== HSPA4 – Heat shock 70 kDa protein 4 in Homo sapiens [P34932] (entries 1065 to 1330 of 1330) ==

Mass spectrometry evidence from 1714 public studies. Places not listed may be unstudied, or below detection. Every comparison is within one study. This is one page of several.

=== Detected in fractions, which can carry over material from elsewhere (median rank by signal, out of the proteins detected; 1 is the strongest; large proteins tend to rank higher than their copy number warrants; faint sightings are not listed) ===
- MCF-7 cells, extracellular vesicles  rank 270 of 2000 (4 studies, 21 to 530)
- spinal microtissues, culture medium  rank 170 of 830 (1 study)
- PLB-985 cells, extracellular vesicles  rank 230 of 1500 (1 study)
- neutrophils, cytosol  rank 230 of 1500 (1 study)
- K562 cells, lysosomes  rank 370 of 3700 (1 study)
- DiFi cells, extracellular nanoparticles  rank 220 of 1300 (1 study)
- hippocampus, RIPA buffer extract  rank 390 of 4200 (1 study)
- BLaER1 cells, chromatin  rank 430 of 4800 (1 study)
- COLO 205 cells, extracellular vesicles  rank 280 of 2100 (1 study)
- platelets, secretome  rank 270 of 1900 (1 study)
- kidney organoids, extracellular matrix  rank 370 of 3500 (1 study)
- pancreatic cancer cell lines, nucleus  rank 330 of 2800 (1 study)
- SW480 cells, extracellular vesicles  rank 260 of 1600 (2 studies, 190 to 320)
- MIA PaCa-2 cells, membranes  rank 300 of 2300 (1 study)
- virions (Human betaherpesvirus 5 with Homo sapiens)  rank 300 of 2300 (2 studies, 260 to 340)
- salivary pellicle, pellicle  rank 130 of 450 (1 study)
- brain, extracellular vesicles  rank 310 of 2400 (2 studies, 260 to 370)
- U2OS cells, mitochondria-enriched membranes  rank 400 of 3900 (1 study)
- amniotic epithelial cells, culture medium  rank 190 of 890 (1 study)
- PANC-1 cells, extracellular vesicles  rank 330 of 2500 (1 study)
- mesenchymal stromal cells, extracellular vesicles  rank 310 of 2200 (1 study)
- prefrontal cortex, large extracellular vesicles  rank 220 of 1100 (1 study)
- MOLM-13 cells, mitochondria  rank 310 of 2100 (1 study)
- brain, sarkosyl-insoluble fraction  rank 340 of 2500 (1 study)
- PLB-985 cells, extracellular vesicles (Homo sapiens with Aspergillus fumigatus)  rank 270 of 1500 (1 study)
- HEK293F cells, nucleus  rank 500 of 5100 (1 study)
- BxPC-3 cells, culture medium  rank 350 of 2600 (1 study)
- THP-1 macrophages, culture medium  rank 220 of 970 (3 studies, 120 to 290)
- H1299 cells, extracellular vesicles  rank 180 of 640 (1 study)
- MCF10A cells, extracellular vesicles  rank 330 of 2100 (1 study)
- stem cells from human exfoliated deciduous teeth, culture medium  rank 330 of 2100 (1 study)
- foreskin fibroblasts, cytoplasm  rank 560 of 5900 (1 study)
- fetal cortex cerebroids, soluble ECM fraction  rank 390 of 2800 (1 study)
- MDA-MB-231 cells, extracellular vesicles  rank 320 of 1900 (5 studies, 18 to 410)
- retinal pigment epithelium, mitochondria-enriched fraction  rank 480 of 4100 (1 study)
- 786-O cells, extracellular vesicles  rank 200 of 690 (1 study)
- U2OS cells, nucleus  rank 420 of 3100 (1 study)
- amniotic mesenchymal stem cells, culture medium  rank 240 of 970 (1 study)
- Caco-2 cells, extracellular vesicles  rank 310 of 1700 (1 study)
- LN-308 cells, culture medium  rank 250 of 1100 (1 study)
- neuroblastoma xenograft, plasma membrane  rank 500 of 4300 (1 study)
- engineered vascular tissue, ECM-enriched extract (guanidine)  rank 690 of 7800 (1 study)
- BJAB cells, cell surface  rank 240 of 940 (1 study)
- aorta, anion exchange early peak  rank 270 of 1200 (1 study)
- fetal cortex cerebroids, insoluble extracellular matrix fraction  rank 390 of 2500 (1 study)
- monocyte-derived macrophages, culture medium  rank 240 of 930 (1 study)
- hemodialysis filter membrane eluate, eluate  rank 260 of 1000 (1 study)
- bone marrow mesenchymal stem cells, culture medium  rank 220 of 760 (2 studies, 190 to 250)
- vascular smooth muscle cells, extracellular vesicles  rank 390 of 2300 (2 studies, 210 to 570)
- aortic valve, extracellular vesicles  rank 240 of 900 (1 study)
- H1299 cells, nuclear inclusions  rank 470 of 3300 (1 study)
- adipose-derived mesenchymal stromal cells, culture medium  rank 240 of 880 (3 studies, 230 to 650)
- aorta, anion exchange late peak  rank 290 of 1200 (1 study)
- A549 cells, early endosomes (Homo sapiens with Influenza A virus)  rank 720 of 7400 (1 study)
- A549 cells, late endosomes (Homo sapiens with Influenza A virus)  rank 730 of 7200 (1 study)
- SK-OV-3 cells, extracellular vesicles  rank 290 of 1200 (1 study)
- Jurkat cells, SMA-resistant membranes  rank 330 of 1500 (1 study)
- T128 cells, cell surface  rank 460 of 2800 (1 study)
- cerebral organoids, extracellular vesicles  rank 310 of 1300 (1 study)
- appendix, lysosome-enriched fraction  rank 400 of 2100 (1 study)
- brain white matter, myelin  rank 590 of 4600 (1 study)
- U2OS cells, mitochondrial membranes  rank 540 of 3600 (1 study)
- HCT116 cells, extracellular vesicles  rank 390 of 1800 (1 study)
- ASC52telo cells, extracellular vesicles  rank 560 of 3700 (1 study)
- SU-DHL-5 cells, chromatin  rank 540 of 3400 (1 study)
- angular gyrus, sarkosyl-insoluble fraction  rank 810 of 7500 (1 study)
- keratinocytes, integrin adhesion complexes  rank 360 of 1500 (1 study)
- bone marrow mesenchymal stromal cells, culture medium  rank 420 of 1900 (1 study)
- circulating angiogenic cells, culture medium  rank 320 of 1100 (1 study)
- MDS-L cells, nucleus  rank 480 of 2400 (1 study)
- skin, cellular extract  rank 380 of 1500 (1 study)
- NBL-S cells, plasma membrane  rank 690 of 4800 (1 study)
- HEK293T cells, extracellular vesicles  rank 470 of 2100 (3 studies, 110 to 500)
- iPSC-derived cardiomyocytes, culture medium  rank 400 of 1500 (1 study)
- DOK cells, migrasomes  rank 510 of 2300 (1 study)
- AMO-1 cells, cell surface  rank 510 of 2200 (1 study)
- breast fibroblasts, extracellular vesicles  rank 470 of 1900 (1 study)
- NGP cells, plasma membrane  rank 810 of 5500 (1 study)
- KE-37 cells, centrosomes  rank 610 of 3000 (1 study)
- Huh7 cells, nucleus  rank 720 of 4200 (1 study)
- liver, RIPA-soluble fraction  rank 530 of 2200 (1 study)
- KG-1a cells, SMA-resistant membranes  rank 580 of 2700 (1 study)
- colorectal cancer organoids, culture medium  rank 690 of 3700 (1 study)
- adipocytes, culture medium  rank 460 of 1600 (1 study)
- induced pluripotent stem cells, mitochondria-enriched membranes  rank 700 of 3300 (1 study)
- IMR-5 cells, plasma membrane  rank 810 of 4500 (1 study)
- NLF cells, plasma membrane  rank 810 of 4300 (1 study)
- umbilical vein endothelial cells, mitochondria  rank 700 of 2900 (1 study)
- C91/PL cells, virions (Homo sapiens with Human T-lymphotropic virus 1)  rank 610 of 2100 (1 study)
- breast adipose tissue, extracellular vesicles  rank 640 of 2300 (1 study)
- NCCIT cells, membranes  rank 850 of 3400 (1 study)
- HEK293T cells, lysosomes  rank 770 of 2700 (1 study)
- RPE1 cells, chromatin  rank 1000 of 4600 (1 study)
- NB-EBC1 cells, plasma membrane  rank 1100 of 5000 (1 study)
- SH-SY5Y cells, plasma membrane  rank 1000 of 4600 (1 study)
- HEK293 cells, chromatin  rank 1000 of 4500 (1 study)
- HEK293T cells, mitochondria  rank 810 of 2800 (1 study)
- virions (Zaire ebolavirus with Homo sapiens)  rank 900 of 3300 (1 study)
- 16HBE14o- cells, microvesicles (Homo sapiens with Mycobacteroides abscessus)  rank 1100 of 4500 (1 study)
- amniotic fluid, extracellular vesicles  rank 1000 of 4100 (2 studies, 930 to 1100)
- fibroblasts, mitochondria-enriched membranes  rank 920 of 3100 (1 study)
- MDA-MB-231 cells, membranes  rank 1100 of 4300 (1 study)
- HEK293 cells, mitochondria  rank 1000 of 3400 (1 study)
- HEK293F cells, microsomes  rank 1000 of 3500 (1 study)
- SK-N-BE(2)-C cells, plasma membrane  rank 1200 of 4900 (1 study)
- 16HBE14o- cells, microvesicles  rank 1100 of 3800 (1 study)
- cerebral cortex, microvessels  rank 1500 of 6100 (1 study)
- glioblastoma cells, mitochondria-associated membranes  rank 1800 of 7500 (1 study)

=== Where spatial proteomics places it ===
- cytosol  U2OS cells, NCI-H1975 cells, NCI-H2009 cells, Flp-In 293 cells, HFFF2 cells, HEK293 cells, SGBS adipocytes, SGBS preadipocytes, THP-1 cells, iNeurons, HaCaT cells, iPSC-CMs, CFBE41o- cells, A549 cells
- cytoplasm  MRC-5 cells, fibroblasts, liver, HCT116 cells

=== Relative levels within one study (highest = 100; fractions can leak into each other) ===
- fractions of HEK293 cells: cytosol 100, plasma membrane 58, whole 50, crude membranes 14
- HCC1937 cells 100, BT-549 cells 93, HCC1569 cells 85, LCC2 cells 75, down to HCC70 cells 55
- liver sinusoidal endothelial cells 100, hepatic stellate cells 97, Kupffer cells 72, hepatocytes 32
- induced pluripotent stem cells 100, embryoid bodies 76, foreskin fibroblasts 53
- SIG-M5 cells 100, HEL92.1.7 cells 78, RS4;11 cells 76, OCI-AML3 cells 71, down to HL-60 cells 23
- 2102Ep cells 100, embryonic stem cells 59, foreskin fibroblasts 34
- fractions of trophectoderm stem cells: whole 100, extracellular vesicles 72, nanovesicles 11
- U2OS cells 100, HCT116 cells 82, HEK293T cells 80, RPE1 cells 55
- SK-MEL-2 cells 100, A431 cells 71, NCI-H1975 cells 59, Jurkat cells 57, down to BLM cells 39
- GIN28 cells membranes 100, GIN8 cells membranes 73, astrocytes membranes 69, GIN31 cells membranes 43
- OVSAHO cells 100, A2780 cells 56, CaOV3 cells 55, JHOC-5 cells 55, down to IGROV1 cells 41
- fractions of neural stem cells: cytosol 100, whole 88, nucleus 41
- fractions of HEK293T cells: whole 100, microsomes 70, REEP5-positive ER membrane vesicles 38
- fractions of aorta: anion exchange early peak 100, anion exchange late peak 69, whole extract 23
- fractions of aorta: anion exchange late peak 100, whole extract 40, heparin cation exchange peak 39

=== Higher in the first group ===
- human 22Rv1 prostate cancer cells; PeS-9 (4 µM, 48 h) vs DMSO vehicle: 1.7× (n=3)
- human A549 lung carcinoma cells (lysate); actinomycin D + nutlin-3a vs untreated: 1.5× (n=3)
- high-abundance-protein-depleted serum from adult humans; COVID-19 patients vs healthy controls: 1.3× (n=7)
- surgically resected breast tissue from patients with triple-negative breast cancer; triple-negative breast tumor vs matched adjacent non-tumor tissue: 1.5× (n=9)
- human Calu-3 cells; SARS-CoV-2 infection (24 h) vs mock: 1.7× (n=3)
- human cerebral organoids derived from stem cells; day 70 vs day 0 of differentiation: 1.4× (n=4)
- human cerebral organoids derived from stem cells; day 120 vs day 0 of differentiation: 1.4× (n=4)
- cerebrospinal fluid from human patients; subarachnoid hemorrhage vs control: 1.6× (n=4)
- lysosomes purified from human HEK293T cells; LYSET knockout vs wild type: 6.6× (n=3)
- human HL-60 acute myeloid leukemia cells; venetoclax-azacitidine resistant subline vs parental: 1.6× (n=4)
- human Huh7.5 hepatoma cells transduced with lentivirus; Zika virus infection vs mock, in empty-vector control cells: 1.6× (n=4)
- lysosomes isolated by Lyso-IP from human K562 CRISPRi cells (total lysosomal extract); ATP6V1E1 knockdown vs non-targeting control: 1.8× (n=3)
- immortalized human KM155C25 skeletal muscle satellite cells; differentiation day 4 (96 h) vs proliferating myoblasts (day -1): 1.4× (n=3)
- liver tissue from patients with hepatocellular carcinoma; hepatocellular carcinoma tumor vs adjacent non-tumor tissue: 1.8× (n=124)
- liver tissue of hepatocellular carcinoma patients; hepatocellular carcinoma tumor vs matched adjacent non-tumor tissue: 1.8× (n=8)
- RIPA-soluble protein fraction of human liver tissue; severe alcohol-related hepatitis vs healthy liver: 1.5× (n=11)
- monocyte-derived myeloid cells from healthy human blood donors vs monocytes from healthy human blood donors; M1 macrophages vs monocytes: 1.6× (n=3)
- monocyte-derived myeloid cells from healthy human blood donors vs monocytes from healthy human blood donors; M2 macrophages vs monocytes: 1.8× (n=3)
- human MCF-7 breast cancer cells FACS-sorted from 3D spheroids; co-culture with neural progenitor cells vs spheroids alone: 1.4× (n=4)
- serum-free culture medium of human MDA-MB-231 breast cancer cells; palbociclib (7 days) vs DMSO: 1.4× (n=3)
- human neuroblastoma cells; CREB knockdown vs control: 1.6× (n=3)
- FFPE salivary gland tissue from patients; salivary duct carcinoma vs non-tumoral tissue: 4.3× (n=3)
- human SW620 colorectal adenocarcinoma cells; Pladienolide B (1.5 nM, 48 h) vs untreated: 1.3× (n=3)
- in vitro stimulated primary human T cells; chronic vs acute stimulation at day 8: 1.6× (n=3)
- chromatin fraction of human U2OS cells; H2O2 (60 min) vs untreated: 1.7× (n=4)
- urine of human adults; Crohn's disease vs ulcerative colitis: 1.9× (n=50)

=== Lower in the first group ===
- human 22Rv1 prostate cancer cells vs human RWPE-1 benign prostate epithelial cells; 22Rv1 prostate cancer cells vs benign RWPE-1 cells, both in MEM: 1.5× (n=3)
- human bone marrow-derived mesenchymal stromal cells expanded in culture; adipogenic differentiation (14 days) vs undifferentiated: 2.1× (n=5)
- brain microvessels isolated from post-mortem human cortex; development group (neonates and infants) vs children and adults: 1.6× (n=10)
- 10-week cortical organoids differentiated from human induced pluripotent stem cells vs human induced pluripotent stem cells (UCLiOO017-A-1 line); cortical organoids (BrainPhys medium) vs undifferentiated iPSCs: 1.6× (n=3)
- embryoid bodies differentiated from human hi12 iPSCs vs human hi12 induced pluripotent stem cells; embryoid bodies vs iPSCs: 1.3× (n=3)
- esophageal biopsies from humans; Barrett's esophagus vs normal esophagus: 1.7× (n=5)
- conditioned medium of patient-derived human glioblastoma cell lines MGG4, MGG6 and MGG8; differentiated glioma cells vs glioma stem-like cells: 3× (n=3)
- culture medium of human HaCaT keratinocytes; V8 protease (24 h) vs vehicle control: 2.5× (n=5)
- human induced pluripotent stem cells undergoing hepatogenic differentiation; day 12 of hepatogenic differentiation vs day 0 undifferentiated: 1.7× (n=4)
- human induced pluripotent stem cells undergoing hepatogenic differentiation; day 12 of HC3X differentiation vs day 0 undifferentiated: 1.9× (n=4)
- human hiPSC-derived Ngn2-induced neurons vs human hiPSCs; Ngn2-induced neurons (18 days) vs hiPSCs: 1.9× (n=2)
- H9 human embryonic stem cells differentiating into induced neurons by NGN2 induction; day 8 vs day 0 of neuronal differentiation: 1.7× (n=2)
- H9 human embryonic stem cells differentiating into induced neurons by NGN2 induction; day 10 vs day 0 of neuronal differentiation: 1.8× (n=2)
- human iPSC-derived cardiomyocytes; day 60 vs day 5 of maturation, cTnC D65A mutant: 2.6× (n=3)
- human iPSC-derived endothelial cells vs human induced pluripotent stem cells; iPSC-derived endothelial cells (day 21) vs undifferentiated iPSCs: 1.7× (n=3)
- human induced pluripotent stem cells differentiated into keratinocytes in culture; day 17 of differentiation vs day 0: 1.7× (n=5)
- human KOLF2.1J iPSCs differentiated into neurons in culture; day 3 of neuronal differentiation vs undifferentiated iPSCs: 1.7× (n=5)
- human KOLF2.1J iPSCs differentiated into neurons in culture; day 7 of neuronal differentiation vs undifferentiated iPSCs: 1.9× (n=5)
- human KOLF2.1J iPSCs differentiated into neurons in culture; day 10 of neuronal differentiation vs undifferentiated iPSCs: 1.6× (n=5)
- human NGN3-inducible iPSC-derived neurons (NGN3m line) differentiated in culture; day 5 vs day 0 of doxycycline-induced NGN3 differentiation: 2.2× (n=3)
- human NGN3-inducible iPSC-derived neurons (NGN3m line) differentiated in culture; day 5 vs day 3 of doxycycline-induced NGN3 differentiation: 1.6× (n=3)
- human Ff-I01 iPSCs differentiated into hepatocyte-like cells in 2D culture; day 4 of differentiation vs day 0 iPSCs: 1.4× (n=2)
- human Ff-I01 iPSCs differentiated into hepatocyte-like cells in 2D culture; day 7 of differentiation vs day 0 iPSCs: 2.2× (n=3)
- human Ff-I01 iPSCs differentiated into hepatocyte-like cells in 2D culture; day 9 of differentiation vs day 0 iPSCs: 1.9× (n=3)
- human Ff-I01 iPSCs differentiated into hepatocyte-like cells in 2D culture; day 11 of differentiation vs day 0 iPSCs: 1.9× (n=3); this study has 3 more such comparisons
- human MCF7 breast cancer cells; long-term estrogen-deprived (LTED) cells in their own estrogen-free medium vs parental cells in normal medium: 1.6× (n=3)
- human MCF7 breast cancer cells; long-term estrogen deprivation vs parental regular medium: 1.6× (n=3)
- human MDA-MB-231 breast cancer cells vs human MCF-10A breast epithelial cells; MDA-MB-231 triple-negative breast cancer cells vs non-tumorigenic MCF-10A cells: 1.5× (n=9)
- WHO grade I meningioma tumour tissue from patients; formalin-fixed paraffin-embedded vs fresh frozen preservation: 2.1× (n=8)
- 3D neural stem cell spheroids derived from human SBAD2 iPSCs by neural induction vs human SBAD2 induced pluripotent stem cells; day 21 neural stem cells vs day 0 iPSCs: 1.9× (n=5)
- human PC3 prostate cancer cells vs human RWPE-1 benign prostate epithelial cells; PC3 prostate cancer cells vs benign RWPE-1 cells, both in MEM: 1.7× (n=3)
- human ReNcell neural stem cells differentiated into neurons; day 18 vs day 0 of neuronal induction, 3D culture: 1.5× (n=2)
- human SH-SY5Y neuroblastoma cells; retinoic acid in 10% FBS for 6 days vs undifferentiated: 1.5× (n=3)
- skin tape strips from adults with moderate-to-severe atopic dermatitis, abrocitinib arm; abrocitinib 4 weeks vs before treatment, lesional skin: 1.6× (n=11)
- human SW620 colorectal cancer cells; oxaliplatin vs untreated, both with OGT knockdown: 1.7× (n=3)
- human SW620 colorectal adenocarcinoma cells vs human SW480 colorectal adenocarcinoma cells; SW620 vs SW480 cells: 1.5× (n=3)
- formalin-fixed paraffin-embedded testis biopsies from men with azoospermia; Sertoli cell only syndrome vs obstructive azoospermia with normal spermatogenesis: 1.8× (n=9)
- culture supernatant of human THP-1 cells; TNF plus cycloheximide (24 h) vs before treatment: 1.6× (n=4)

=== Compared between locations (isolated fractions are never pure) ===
- Homo sapiens; embryonal carcinoma cells vs foreskin fibroblasts: 3× higher (n=3)
- guanidine-HCl extracts of thoracic aortic aneurysm tissue from patients; anion exchange late peak vs protein extract: 2.5× higher (n=4)
- guanidine-HCl extracts of thoracic aortic aneurysm tissue from patients; anion exchange early peak vs protein extract: 4.2× higher (n=3)
- extracellular vesicles isolated by density gradient from postmortem brain tissue of individuals with Alzheimer's disease; density fraction 4 (endo-lysosomal-enriched EVs) vs fraction 1 (plasma membrane-enriched EVs): 1.8× lower (n=8)
- extracellular vesicles isolated by density gradient from postmortem brain tissue of individuals with Alzheimer's disease; density fraction 7 (mitochondria-enriched EVs) vs fraction 4 (endo-lysosomal-enriched EVs): 1.7× lower (n=8)
- extracellular vesicles isolated by density gradient from postmortem brain tissue of individuals with Alzheimer's disease; density fraction 8 vs fraction 1: 2.6× lower (n=5)
- Homo sapiens culture medium; CAF secretome vs colorectal cancer cell secretome: 1.4× lower (n=9)
- Homo sapiens cardiac progenitor cells extracellular vesicles; P3 subpopulation vs unfractionated bulk sEVs: 2.4× higher (n=4)
- small extracellular vesicles from human cardiac progenitor cell cultures, SEC-separated; P3 vs P2 subpopulation: 2× higher (n=4)
- Homo sapiens CD4+ T cells; nucleus vs cytosol, resting cells: 3.8× lower (n=3)
- Homo sapiens CD4+ T cells; membrane/organelle fraction vs cytosol, resting cells: 2.4× lower (n=3)
- Homo sapiens; CD8+ T cells vs B cells: 1.6× lower (n=4)
- cortical brain tissue of healthy adult humans; isolated cerebral vessels vs bulk cortical tissue: 6.4× lower (n=4)
- Homo sapiens cultured cells; nucleus vs cytoplasm in mock-infected cells: 4.5× lower (n=4)
- conditioned medium of human DiFi colorectal cancer cells; exomeres vs extracellular vesicle pellet, 2D culture: 2.3× higher (n=3)
- conditioned medium of human DiFi colorectal cancer cells; supermeres vs extracellular vesicle pellet, 2D culture: 2.4× higher (n=3)
- Homo sapiens; embryonic stem cells vs foreskin fibroblasts: 1.7× higher (n=3)
- laser-capture microdissected formalin-fixed lung tissue from humans; epithelium overlying fibroblastic foci vs IPF alveoli: 1.8× higher (n=11)
- Homo sapiens; fibroblasts vs embryonic stem cells: 2.6× lower (n=3)
- laser-capture microdissected formalin-fixed lung tissue from humans; fibroblastic foci vs IPF alveoli: 1.8× higher (n=12)
- Homo sapiens; fibroblasts vs iPSCs: 1.7× lower (n=3)
- Homo sapiens; foreskin fibroblasts vs H9 embryonic stem cells: 1.4× lower (n=3)
- Homo sapiens; foreskin fibroblasts vs HS980 embryonic stem cells: 1.5× lower (n=3)
- Homo sapiens foreskin fibroblasts; nuclear vs cytoplasmic fraction, mock-infected: 5.3× lower (n=3)
- Homo sapiens plasma membrane; HBMEC/ciB vs hCMEC/D3 plasma membrane: 1.7× higher (n=3)
- Homo sapiens HEK293F cells; nuclear fraction vs cytoplasmic fraction: 4× lower (n=4)
- human HEK293T cells expressing cleavable epitope-tagged REEP5; microsomes vs cell lysate: 1.4× lower (n=3)
- human HEK293T cells expressing cleavable epitope-tagged SEC61b; microsomes vs cell lysate: 1.5× lower (n=3)
- Homo sapiens; hepatic stellate cells vs hepatocytes: 3.1× higher (n=3)
- Homo sapiens; HT-29 cells vs iPSCs: 1.5× lower (n=3)
- Homo sapiens; HUVECs vs iPSCs: 1.8× lower (n=3)
- Homo sapiens; hiPS cells vs HEK293 cells, both carrying inducible KRAB-dCas9: 1.6× higher (n=3)
- Homo sapiens iPSC-derived cortical neurons; neurites vs somata, wild-type ZNF804A: 1.6× higher (n=5)
- Homo sapiens; KURAMOCHI vs OVSAHO cells: 2× lower (n=6)
- Homo sapiens; liver sinusoidal endothelial cells vs hepatocytes: 3.1× higher (n=3)
- human neural stem cells; nucleus vs whole cell input: 1.9× lower (n=4)
- human neural stem cells; nucleus vs cytosol: 2.3× lower (n=4)
- Homo sapiens; PC3 vs 22RV1 cells, both vehicle controls in full medium: 2.1× higher (n=2)
- Homo sapiens prefrontal cortex; large EVs vs small EVs, both from non-demented controls: 10× higher (n=3, technical repeats)
- Homo sapiens; RKO cells vs iPSCs: 1.4× lower (n=3)
- Homo sapiens; SCC-25 cells vs HSC-6 cells: 1.6× lower (n=3)
- Homo sapiens; tumor cell compartment vs stroma compartment, primary tumor: 6.2× higher (n=12)
- human SW480 colorectal cancer cells; small extracellular vesicles vs cell lysate: 1.6× lower (n=3)
- human SW620 colorectal cancer cells; small extracellular vesicles vs cell lysate: 2× lower (n=3)
- Homo sapiens trophectoderm stem cells; extruded nanovesicles vs whole cell lysate: 7.9× lower (n=5)

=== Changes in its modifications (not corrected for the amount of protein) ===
- K329 ubiquitination (GlyGly-Lys) (P34932): human A549-ACE2 cells; SARS-CoV-2 infection (24 h) vs mock: 2.1× higher (n=4)
- K568 acetylation (P34932): human HAP1 cells; MS-275 (3 µM, 24 h) vs untreated: 1.3× higher (n=3)
- K832 acetylation (P34932): human HAP1 cells; HDAC3 knockout with catalytically inactive HDAC3 vs wild type: 1.5× higher (n=3)
- S494 phosphorylation (P34932): human HaCaT cells; 10% serum (10 min) vs untreated: 12× lower (n=4)
- S546 phosphorylation (P34932): human A549-ACE2 cells; SARS-CoV-2 infection (24 h) vs mock: 2× higher (n=3)
- S546 phosphorylation (P34932): human OVCAR5 ovarian cancer cells; cisplatin for 24 h vs untreated, V5-CT45 cells: 1.9× lower (n=4)
- S556 phosphorylation (P34932): human PANC-1 pancreatic carcinoma cells; vvDD-IL2 vaccinia virus infection vs mock: 2.2× higher (n=4)
- S647 phosphorylation (P34932): human OVCAR5 ovarian cancer cells; cisplatin for 24 h vs untreated, V5 control cells: 2.3× lower (n=4)
- S647 phosphorylation (P34932): human PANC-1 pancreatic carcinoma cells; vvDD-IL2 vaccinia virus infection vs mock: 1.5× lower (n=4)
- S647 phosphorylation (P34932): human RPE1 epithelial cells; DYRK1B-SFB overexpression (doxycycline, 36 h) vs DYRK1B control line: 1.3× higher (n=2)
- S647 phosphorylation (P34932): human SW837 colorectal cancer cells; MRTX1257 (72 h) vs DMSO: 1.4× lower (n=4)
- S692 phosphorylation (P34932): human SW-480 colorectal adenocarcinoma cells; LB-100 (4 µM, 12 h) vs untreated: 1.7× higher (n=4)
- S756 phosphorylation (P34932): human DLD-1 cells; 10% serum (10 min) vs untreated: 5× lower (n=4)
- S76 phosphorylation (P34932): human PANC-1 pancreatic carcinoma cells; vvDD-IL2 vaccinia virus infection vs mock: 1.6× lower (n=4)
- S76 phosphorylation (P34932): human retinal pigment epithelial cells; USP7 inhibitor (2 h) vs untreated: 1.4× higher (n=3)
- S76 phosphorylation (P34932): human retinal pigment epithelial cells; USP7 inhibitor (4 h) vs untreated: 1.8× higher (n=2)
- S76 phosphorylation (P34932): human RPE1 epithelial cells; DYRK1B-SFB overexpression (doxycycline, 36 h) vs DYRK1B control line: 1.6× higher (n=2)
- S780 phosphorylation (P34932): human PANC-1 pancreatic carcinoma cells; vvDD-IL2 vaccinia virus infection vs mock: 1.4× lower (n=4)
- S780 phosphorylation (P34932): human SW-480 colorectal adenocarcinoma cells; LB-100 (4 µM, 12 h) vs untreated: 2.5× higher (n=4)
- S828 phosphorylation (P34932): human A549-ACE2 cells; SARS-CoV-2 infection (24 h) vs mock: 1.6× higher (n=3)
- S828 phosphorylation (P34932): human OVCAR5 ovarian cancer cells; cisplatin for 24 h vs untreated, V5 control cells: 2.6× higher (n=4)
- S828 phosphorylation (P34932): human OVCAR5 ovarian cancer cells; cisplatin for 24 h vs untreated, V5-CT45 cells: 3.9× higher (n=4)
- T230 phosphorylation (P34932): human HaCaT cells; 10% serum (10 min) vs untreated: 3.3× higher (n=4)
- T538 phosphorylation (P34932): human A549-ACE2 cells; SARS-CoV-2 infection (24 h) vs mock: 2.5× higher (n=3)
- T538 phosphorylation (P34932): human BL-2 Burkitt lymphoma cells; 30 min anti-IgM stimulation vs unstimulated, both with DMSO solvent: 1.4× higher (n=2)
- T538 phosphorylation (P34932): human OVCAR5 ovarian cancer cells; cisplatin for 24 h vs untreated, V5 control cells: 2.3× higher (n=4)
- T538 phosphorylation (P34932): human OVCAR5 ovarian cancer cells; cisplatin for 24 h vs untreated, V5-CT45 cells: 2.5× higher (n=4)
- T538 phosphorylation (P34932): human SW-480 colorectal adenocarcinoma cells; LB-100 (4 µM, 12 h) vs untreated: 1.8× higher (n=4)
- Y336 phosphotyrosine (P34932): washed blood platelets from healthy adult volunteers; CRP-XL (10 µg/ml, 5 min) vs resting: 1.4× lower (n=5)
- Y336 phosphorylation (P34932): human K562 chronic myeloid leukemia cells and their imatinib-resistant derivative ImR; imatinib-resistant ImR vs parental K562, both drug-free: 1.8× higher (n=4)
- Y336 phosphotyrosine (P34932): human TMD8 lymphoma cells expressing BTK; pirtobrutinib vs DMSO in wild-type BTK cells: 3× higher (n=2)
- Y626 phosphorylation (P34932): human SW620 colorectal carcinoma cells; regorafenib, selumetinib, vemurafenib and GDC-0994 combination vs vehicle: 1.9× higher (n=2)